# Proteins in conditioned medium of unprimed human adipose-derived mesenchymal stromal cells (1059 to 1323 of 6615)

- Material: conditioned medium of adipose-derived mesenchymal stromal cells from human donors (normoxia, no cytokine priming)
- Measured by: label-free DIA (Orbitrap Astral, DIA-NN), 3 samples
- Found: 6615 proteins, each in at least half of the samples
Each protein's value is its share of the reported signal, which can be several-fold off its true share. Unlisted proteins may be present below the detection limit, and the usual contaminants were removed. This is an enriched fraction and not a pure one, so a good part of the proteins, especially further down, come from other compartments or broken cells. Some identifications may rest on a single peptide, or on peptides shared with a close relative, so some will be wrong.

1059. ITGA2 (Integrin alpha-2)	80 ppm
1060. ABCE1 (ATP-binding cassette sub-family E member 1)	80 ppm
1061. FNTA (Protein farnesyltransferase/geranylgeranyltransferase type-1 subunit alpha)	79 ppm
1062. MT-CO2 (Cytochrome c oxidase subunit 2)	79 ppm
1063. CPQ (Carboxypeptidase Q)	79 ppm
1064. RAPH1 (Ras-associated and pleckstrin homology domains-containing protein 1)	79 ppm
1065. SLK (STE20-like serine/threonine-protein kinase)	79 ppm
1066. NRDC (Nardilysin)	79 ppm
1067. ATP1A1 (Sodium/potassium-transporting ATPase subunit alpha-1)	79 ppm
1068. SKP1 (S-phase kinase-associated protein 1)	79 ppm
1069. WDR41 (WD repeat-containing protein 41)	79 ppm
1070. CNPY2 (Protein canopy homolog 2)	79 ppm
1071. LRPAP1 (Alpha-2-macroglobulin receptor-associated protein)	78 ppm
1072. IMPDH2 (Inosine-5'-monophosphate dehydrogenase 2)	78 ppm
1073. XPO1 (Exportin-1)	78 ppm
1074. BICD2 (Protein bicaudal D homolog 2)	78 ppm
1075. RUVBL2 (RuvB-like 2)	78 ppm
1076. TLN2 (Talin-2)	77 ppm
1077. PSMC6 (26S proteasome regulatory subunit 10B)	77 ppm
1078. STT3A (Dolichyl-diphosphooligosaccharide--protein glycosyltransferase subunit STT3A)	77 ppm
1079. PPA1 (Inorganic pyrophosphatase)	77 ppm
1080. RUVBL1 (RuvB-like 1)	77 ppm
1081. SERPINA10 (Protein Z-dependent protease inhibitor)	77 ppm
1082. PTGR1 (Prostaglandin reductase 1)	77 ppm
1083. CLTB (Clathrin light chain B)	77 ppm
1084. CUL2 (Cullin-2)	76 ppm
1085. SUMF2 (Inactive C-alpha-formylglycine-generating enzyme 2)	76 ppm
1086. KIF5B (Kinesin-1 heavy chain)	76 ppm
1087. PLS1 (Plastin-1)	76 ppm
1088. HLA-C (HLA class I histocompatibility antigen, C alpha chain)	75 ppm
1089. LSM2 (U6 snRNA-associated Sm-like protein LSm2)	75 ppm
1090. CRYAB (Alpha-crystallin B chain)	75 ppm
1091. CAPN1 (Calpain-1 catalytic subunit)	75 ppm
1092. CIRBP (Cold-inducible RNA-binding protein)	75 ppm
1093. OLA1 (Obg-like ATPase 1)	75 ppm
1094. SMS (Spermine synthase)	75 ppm
1095. RAB5C (Ras-related protein Rab-5C)	75 ppm
1096. ARPC5L (Actin-related protein 2/3 complex subunit 5-like protein)	75 ppm
1097. GBA1 (Lysosomal acid glucosylceramidase)	75 ppm
1098. YARS1 (Tyrosine--tRNA ligase, cytoplasmic)	74 ppm
1099. EIF5 (Eukaryotic translation initiation factor 5)	74 ppm
1100. SRP14 (Signal recognition particle 14 kDa protein)	74 ppm
1101. HAS1 (Hyaluronan synthase 1)	74 ppm
1102. LARP7 (La-related protein 7)	74 ppm
1103. ADAM12 (Disintegrin and metalloproteinase domain-containing protein 12)	74 ppm
1104. ATP5F1C (ATP synthase F(1) complex subunit gamma, mitochondrial)	74 ppm
1105. GLRX (Glutaredoxin-1)	74 ppm
1106. CES1P1 (Putative inactive carboxylesterase 4)	74 ppm
1107. SNRPB2 (U2 small nuclear ribonucleoprotein B'')	73 ppm
1108. MYO1B (Unconventional myosin-Ib)	73 ppm
1109. UROD (Uroporphyrinogen decarboxylase)	73 ppm
1110. ASMTL (Probable bifunctional dTTP/UTP pyrophosphatase/methyltransferase protein)	73 ppm
1111. CD63 (CD63 antigen)	72 ppm
1112. IFI16 (Gamma-interferon-inducible protein 16)	72 ppm
1113. CANT1 (Soluble calcium-activated nucleotidase 1)	72 ppm
1114. CLUH (Clustered mitochondria protein homolog)	72 ppm
1115. PGRMC2 (Membrane-associated progesterone receptor component 2)	72 ppm
1116. U2AF1 (Splicing factor U2AF 35 kDa subunit)	72 ppm
1117. ILK (Scaffold protein ILK)	72 ppm
1118. TMEM130 (Transmembrane protein 130)	72 ppm, seen in 2 of 3
1119. DPP3 (Dipeptidyl peptidase 3)	72 ppm
1120. GSR (Glutathione reductase, mitochondrial)	72 ppm
1121. PCOLCE2 (Procollagen C-endopeptidase enhancer 2)	71 ppm
1122. DCTD (Deoxycytidylate deaminase)	71 ppm
1123. AKR1C1 (Aldo-keto reductase family 1 member C1)	71 ppm, seen in 2 of 3
1124. CTSF (Cathepsin F)	71 ppm
1125. PLXNB2 (Plexin-B2)	71 ppm
1126. SP100 (Nuclear autoantigen Sp-100)	71 ppm
1127. RHOC (Rho-related GTP-binding protein RhoC)	71 ppm
1128. PRPF19 (Pre-mRNA-processing factor 19)	71 ppm
1129. ATRN (Attractin)	71 ppm
1130. COL8A1 (Collagen alpha-1(VIII) chain)	71 ppm
1131. ASPH (Aspartyl/asparaginyl beta-hydroxylase)	71 ppm
1132. PARP1 (Poly [ADP-ribose] polymerase 1)	71 ppm
1133. AIMP2 (Aminoacyl tRNA synthase complex-interacting multifunctional protein 2)	71 ppm
1134. CTTN (Src substrate cortactin)	71 ppm
1135. VPS26A (Vacuolar protein sorting-associated protein 26A)	70 ppm
1136. PPP1R7 (Protein phosphatase 1 regulatory subunit 7)	70 ppm
1137. LUC7L2 (Putative RNA-binding protein Luc7-like 2)	70 ppm
1138. EIF3I (Eukaryotic translation initiation factor 3 subunit I)	70 ppm
1139. CCL15 (C-C motif chemokine 15)	70 ppm
1140. ATP5PO (ATP synthase peripheral stalk subunit OSCP, mitochondrial)	70 ppm
1141. RAB6A (Ras-related protein Rab-6A)	70 ppm
1142. PDLIM5 (PDZ and LIM domain protein 5)	69 ppm
1143. SMARCC2 (SWI/SNF complex subunit SMARCC2)	69 ppm
1144. MANBA (Beta-mannosidase)	69 ppm
1145. MATR3 (Matrin-3)	69 ppm
1146. RPN2 (Dolichyl-diphosphooligosaccharide--protein glycosyltransferase subunit 2)	69 ppm
1147. RPL29 (Large ribosomal subunit protein eL29)	69 ppm
1148. YKT6 (Synaptobrevin homolog YKT6)	69 ppm
1149. NAGLU (Alpha-N-acetylglucosaminidase)	69 ppm
1150. SIL1 (Nucleotide exchange factor SIL1)	69 ppm
1151. VTA1 (Vacuolar protein sorting-associated protein VTA1 homolog)	69 ppm
1152. SIAE (Sialate O-acetylesterase)	69 ppm
1153. GPS1 (COP9 signalosome complex subunit 1)	68 ppm
1154. KCTD12 (BTB/POZ domain-containing protein KCTD12)	68 ppm
1155. CDC42 (Cell division control protein 42 homolog)	68 ppm
1156. EIF6 (Eukaryotic translation initiation factor 6)	68 ppm
1157. SRP72 (Signal recognition particle subunit SRP72)	68 ppm
1158. RTRAF (RNA transcription, translation and transport factor protein)	68 ppm
1159. NUDT21 (Cleavage and polyadenylation specificity factor subunit 5)	68 ppm
1160. RHOG (Rho-related GTP-binding protein RhoG)	68 ppm
1161. OSTC (Oligosaccharyltransferase complex subunit OSTC)	68 ppm
1162. EIF3L (Eukaryotic translation initiation factor 3 subunit L)	68 ppm
1163. CTNNB1 (Catenin beta-1)	68 ppm
1164. CHST14 (Carbohydrate sulfotransferase 14)	68 ppm
1165. CSTF3 (Cleavage stimulation factor subunit 3)	68 ppm
1166. FBN2 (Fibrillin-2)	68 ppm
1167. EFTUD2 (116 kDa U5 small nuclear ribonucleoprotein component)	68 ppm
1168. NPTN (Neuroplastin)	68 ppm
1169. OS9 (Protein OS-9)	67 ppm
1170. POFUT1 (GDP-fucose protein O-fucosyltransferase 1)	67 ppm
1171. PGM2 (Phosphopentomutase)	67 ppm
1172. HADH (Hydroxyacyl-coenzyme A dehydrogenase, mitochondrial)	67 ppm
1173. DDX5 (Probable ATP-dependent RNA helicase DDX5)	67 ppm
1174. CAND1 (Cullin-associated NEDD8-dissociated protein 1)	67 ppm
1175. FAM83G (Protein FAM83G)	67 ppm, seen in 2 of 3
1176. CFB (Complement factor B)	67 ppm
1177. GCN1 (Stalled ribosome sensor GCN1)	67 ppm
1178. PSMD14 (26S proteasome non-ATPase regulatory subunit 14)	66 ppm
1179. SF3B2 (Splicing factor 3B subunit 2)	66 ppm
1180. BAG2 (BAG family molecular chaperone regulator 2)	66 ppm
1181. SNAP29 (Synaptosomal-associated protein 29)	66 ppm, seen in 2 of 3
1182. LGMN (Legumain)	66 ppm
1183. EIF3H (Eukaryotic translation initiation factor 3 subunit H)	66 ppm
1184. GSPT1 (Eukaryotic peptide chain release factor GTP-binding subunit ERF3A)	66 ppm
1185. INS (Insulin)	66 ppm, seen in 2 of 3
1186. ADAMTS12 (A disintegrin and metalloproteinase with thrombospondin motifs 12)	66 ppm
1187. CRYZ (Quinone oxidoreductase)	66 ppm
1188. EIF3M (Eukaryotic translation initiation factor 3 subunit M)	66 ppm
1189. DLG1 (Disks large homolog 1)	66 ppm
1190. CIAPIN1 (Anamorsin)	66 ppm
1191. VDAC3 (Non-selective voltage-gated ion channel VDAC3)	65 ppm
1192. ALDH9A1 (4-trimethylaminobutyraldehyde dehydrogenase)	65 ppm
1193. RPL32 (Large ribosomal subunit protein eL32)	65 ppm
1194. AK1 (Adenylate kinase isoenzyme 1)	65 ppm
1195. EPS8 (Epidermal growth factor receptor kinase substrate 8)	65 ppm
1196. PPP1CA (Serine/threonine-protein phosphatase PP1-alpha catalytic subunit)	65 ppm
1197. API5 (Apoptosis inhibitor 5)	65 ppm
1198. PSMD3 (26S proteasome non-ATPase regulatory subunit 3)	65 ppm
1199. GREM1 (Gremlin-1)	65 ppm
1200. EIF4G1 (Eukaryotic translation initiation factor 4 gamma 1)	65 ppm
1201. CD55 (Complement decay-accelerating factor)	64 ppm
1202. COPS4 (COP9 signalosome complex subunit 4)	64 ppm
1203. RTN3 (Reticulon-3)	64 ppm
1204. BST1 (ADP-ribosyl cyclase/cyclic ADP-ribose hydrolase 2)	64 ppm
1205. PSMC3 (26S proteasome regulatory subunit 6A)	64 ppm
1206. LXN (Latexin)	64 ppm
1207. RTCB (RNA-splicing ligase RtcB homolog)	64 ppm
1208. YBX1 (Y-box-binding protein 1)	64 ppm
1209. DDX3X (ATP-dependent RNA helicase DDX3X)	64 ppm
1210. ATP5IF1 (ATPase inhibitor, mitochondrial)	64 ppm
1211. VCAM1 (Vascular cell adhesion protein 1)	64 ppm
1212. SNRPA (U1 small nuclear ribonucleoprotein A)	64 ppm
1213. ALDOC (Fructose-bisphosphate aldolase C)	64 ppm
1214. PAFAH1B1 (Platelet-activating factor acetylhydrolase IB subunit beta)	64 ppm
1215. PODN (Podocan)	63 ppm
1216. MGAT1 (Alpha-1,3-mannosyl-glycoprotein 2-beta-N-acetylglucosaminyltransferase)	63 ppm
1217. DPM1 (Dolichol-phosphate mannosyltransferase subunit 1)	63 ppm
1218. SF3B4 (Splicing factor 3B subunit 4)	63 ppm
1219. MCFD2 (Multiple coagulation factor deficiency protein 2)	63 ppm
1220. EIF2S2 (Eukaryotic translation initiation factor 2 subunit 2)	63 ppm
1221. LPP (Lipoma-preferred partner)	63 ppm
1222. STUB1 (E3 ubiquitin-protein ligase CHIP)	63 ppm
1223. SNX9 (Sorting nexin-9)	63 ppm
1224. JUP (Junction plakoglobin)	63 ppm
1225. MPRIP (Myosin phosphatase Rho-interacting protein)	62 ppm
1226. RALY (RNA-binding protein Raly)	62 ppm
1227. MOXD1 (DBH-like monooxygenase protein 1)	62 ppm
1228. BCAP31 (B-cell receptor-associated protein 31)	62 ppm
1229. ARMCX2 (Armadillo repeat-containing X-linked protein 2)	62 ppm
1230. NAPA (Alpha-soluble NSF attachment protein)	62 ppm
1231. GLB1 (Beta-galactosidase)	62 ppm
1232. RO60 (RNA-binding protein RO60)	62 ppm
1233. ARPC1A (Actin-related protein 2/3 complex subunit 1A)	62 ppm
1234. KARS1 (Lysine--tRNA ligase)	61 ppm
1235. DKC1 (H/ACA ribonucleoprotein complex subunit DKC1)	61 ppm
1236. EIF4H (Eukaryotic translation initiation factor 4H)	61 ppm
1237. RPL36AL (Ribosomal protein eL42-like)	61 ppm
1238. PSMC5 (26S proteasome regulatory subunit 8)	61 ppm
1239. LTBP3 (Latent-transforming growth factor beta-binding protein 3)	61 ppm
1240. ATP5PD (ATP synthase peripheral stalk subunit d, mitochondrial)	61 ppm
1241. SCFD1 (Sec1 family domain-containing protein 1)	61 ppm
1242. DECR1 (2,4-dienoyl-CoA reductase [(3E)-enoyl-CoA-producing], mitochondrial)	61 ppm
1243. TPST1 (Protein-tyrosine sulfotransferase 1)	61 ppm
1244. FGF7 (Fibroblast growth factor 7)	61 ppm
1245. LSM3 (U6 snRNA-associated Sm-like protein LSm3)	61 ppm
1246. INPP1 (Inositol polyphosphate 1-phosphatase)	61 ppm, seen in 2 of 3
1247. RAB13 (Ras-related protein Rab-13)	61 ppm
1248. GNPDA1 (Glucosamine-6-phosphate deaminase 1)	61 ppm
1249. RPS17 (Small ribosomal subunit protein eS17)	61 ppm
1250. ERP44 (Endoplasmic reticulum resident protein 44)	61 ppm
1251. CDC37 (Hsp90 co-chaperone Cdc37)	61 ppm
1252. CTBS (Di-N-acetylchitobiase)	61 ppm
1253. PI16 (Peptidase inhibitor 16)	61 ppm, seen in 2 of 3
1254. TUBA3C/TUBA3D (Tubulin alpha-3C chain)	61 ppm, seen in 2 of 3
1255. CDV3 (Protein CDV3 homolog)	61 ppm
1256. ETFB (Electron transfer flavoprotein subunit beta)	61 ppm
1257. COPS5 (COP9 signalosome complex subunit 5)	60 ppm
1258. BTF3L4 (Transcription factor BTF3 homolog 4)	60 ppm
1259. AP1B1 (AP-1 complex subunit beta-1)	60 ppm
1260. RGMB (Repulsive guidance molecule B)	60 ppm
1261. AFM (Afamin)	60 ppm
1262. PPM1F (Protein phosphatase 1F)	60 ppm
1263. DCK (Deoxycytidine kinase)	60 ppm
1264. WDR77 (Methylosome protein WDR77)	60 ppm
1265. MESD (LRP chaperone MESD)	59 ppm
1266. ATL3 (Atlastin-3)	59 ppm
1267. UBA2 (SUMO-activating enzyme subunit 2)	59 ppm
1268. DLD (Dihydrolipoyl dehydrogenase, mitochondrial)	59 ppm
1269. UBE2V2 (Ubiquitin-conjugating enzyme E2 variant 2)	59 ppm
1270. PFN2 (Profilin-2)	59 ppm
1271. NEGR1 (Neuronal growth regulator 1)	59 ppm
1272. PSMD1 (26S proteasome non-ATPase regulatory subunit 1)	59 ppm
1273. PRSS23 (Serine protease 23)	59 ppm
1274. G3BP2 (Ras GTPase-activating protein-binding protein 2)	59 ppm
1275. SGTB (Small glutamine-rich tetratricopeptide repeat-containing protein beta)	59 ppm
1276. RNASET2 (Ribonuclease T2)	59 ppm
1277. FZD6 (Frizzled-6)	59 ppm
1278. PITPNA (Phosphatidylinositol transfer protein alpha isoform)	58 ppm
1279. PFKL (ATP-dependent 6-phosphofructokinase, liver type)	58 ppm
1280. TGFB2 (Transforming growth factor beta-2 proprotein)	58 ppm
1281. NUDCD1 (NudC domain-containing protein 1)	58 ppm
1282. COPG2 (Coatomer subunit gamma-2)	58 ppm
1283. PPP1R2 (Protein phosphatase inhibitor 2)	58 ppm
1284. CORO1B (Coronin-1B)	57 ppm
1285. ITGA5 (Integrin alpha-5)	57 ppm
1286. PLAC9 (Placenta-specific protein 9)	57 ppm
1287. VAPA (Vesicle-associated membrane protein-associated protein A)	57 ppm
1288. SEPTIN3 (Neuronal-specific septin-3)	57 ppm
1289. MTR (Methionine synthase)	57 ppm
1290. TSPAN3 (Tetraspanin-3)	57 ppm
1291. HSPH1 (Heat shock protein 105 kDa)	57 ppm
1292. TUFM (Elongation factor Tu, mitochondrial)	57 ppm
1293. GRB2 (Growth factor receptor-bound protein 2)	57 ppm
1294. ALAD (Delta-aminolevulinic acid dehydratase)	57 ppm
1295. ACTN2 (Alpha-actinin-2)	57 ppm
1296. GSPT2 (Eukaryotic peptide chain release factor GTP-binding subunit ERF3B)	57 ppm
1297. FAP (Prolyl endopeptidase FAP)	56 ppm
1298. DNAJC9 (DnaJ homolog subfamily C member 9)	56 ppm, seen in 2 of 3
1299. PSMC4 (26S proteasome regulatory subunit 6B)	56 ppm
1300. OXR1 (Oxidation resistance protein 1)	56 ppm, seen in 2 of 3
1301. MAPK14 (Mitogen-activated protein kinase 14)	56 ppm
1302. IDE (Insulin-degrading enzyme)	56 ppm
1303. CTBP1 (C-terminal-binding protein 1)	56 ppm
1304. MT-ATP6 (ATP synthase F(0) complex subunit a)	56 ppm
1305. EIF3E (Eukaryotic translation initiation factor 3 subunit E)	56 ppm
1306. SF3B3 (Splicing factor 3B subunit 3)	56 ppm
1307. PRPS2 (Ribose-phosphate pyrophosphokinase 2)	56 ppm
1308. IL1RN (Interleukin-1 receptor antagonist protein)	56 ppm
1309. RBM17 (Splicing factor 45)	56 ppm
1310. SF1 (Splicing factor 1)	56 ppm
1311. ME1 (NADP-dependent malic enzyme)	55 ppm
1312. NAGK (N-acetyl-D-glucosamine kinase)	55 ppm
1313. ADAMTS7 (A disintegrin and metalloproteinase with thrombospondin motifs 7)	55 ppm
1314. CHMP5 (Charged multivesicular body protein 5)	55 ppm
1315. EPS15 (Epidermal growth factor receptor substrate 15)	55 ppm
1316. ACOT7 (Cytosolic acyl coenzyme A thioester hydrolase)	55 ppm
1317. GSTM3 (Glutathione S-transferase Mu 3)	55 ppm
1318. ATP6V1B2 (V-type proton ATPase subunit B, brain isoform)	55 ppm
1319. MAT2B (Methionine adenosyltransferase 2 subunit beta)	55 ppm
1320. SMARCC1 (SWI/SNF complex subunit SMARCC1)	55 ppm
1321. DUT (Deoxyuridine 5'-triphosphate nucleotidohydrolase, mitochondrial)	55 ppm
1322. EZR (Ezrin)	55 ppm
1323. STC1 (Stanniocalcin-1)	55 ppm